## Glycine max GLYMA_19G242200, Proteasome subunit beta

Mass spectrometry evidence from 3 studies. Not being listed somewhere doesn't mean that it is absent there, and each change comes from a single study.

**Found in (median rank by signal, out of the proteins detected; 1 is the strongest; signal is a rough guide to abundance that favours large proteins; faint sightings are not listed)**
root  no. 480 of 5500 (1 study)
leaf  no. 760 of 7200 (1 study)
radicle  no. 2000 of 3100 (1 study)